# Cdc48 C115S mutant versus wild-type Saccharomyces cerevisiae whole-cell proteome at 48 hours

Cdc48 is the yeast ATP-driven segregase that hands ubiquitinated proteins to the proteasome; its cysteine 115 becomes reversibly oxidized during the first day of stationary phase. Whole-cell proteomes of a Cys115-to-serine mutant and wild-type cells were compared after 48 hours of growth, in early stationary phase.

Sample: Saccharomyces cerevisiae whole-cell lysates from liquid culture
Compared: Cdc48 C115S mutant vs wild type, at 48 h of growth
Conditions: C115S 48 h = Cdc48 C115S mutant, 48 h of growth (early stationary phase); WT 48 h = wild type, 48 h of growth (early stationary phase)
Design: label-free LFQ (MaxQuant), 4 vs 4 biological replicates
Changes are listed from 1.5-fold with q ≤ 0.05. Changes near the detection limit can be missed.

Of 1643 proteins tested, 1 was higher and 3 lower in “C115S 48 h” than in “WT 48 h”.

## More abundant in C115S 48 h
Phosphoenolpyruvate carboxykinase (ATP) (PCK1) [P10963]: 3-fold.

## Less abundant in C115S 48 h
Mitochondrial biogenesis regulation protein 1 (MBR1) [P23493]: 6.6-fold; Uncharacterized protein YNR034W-A (YNR034W-A) [Q3E841]: 3.1-fold; Malate dehydrogenase, mitochondrial (MDH1) [P17505]: 2.1-fold.

Few proteins pass the significance test. MBR1, involved in mitochondrial biogenesis, and the mitochondrial malate dehydrogenase MDH1 are lower in the mutant, while the gluconeogenic enzyme PCK1 is higher.